## Escherichia coli ynjH, Uncharacterized protein YnjH

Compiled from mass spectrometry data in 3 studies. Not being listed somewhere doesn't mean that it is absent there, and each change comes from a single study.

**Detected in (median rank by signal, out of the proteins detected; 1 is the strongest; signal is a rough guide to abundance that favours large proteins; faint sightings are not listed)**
  biofilm  rank 1700 of 2400 (1 study)

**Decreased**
  tolC ybjP double deletion vs wild type, exponential phase — Escherichia coli BW25113 cells grown in Mueller Hinton broth, exponential phase — quantified only in WT exponential (n=3)
  tolC ybjP double deletion vs wild type, stationary phase — Escherichia coli BW25113 cells grown in Mueller Hinton broth, stationary phase — 6x (n=3)
  tsp deletion vs wild type — Escherichia coli K-12 MG1655 cells in late stationary phase LB culture — 3.5x (n=3)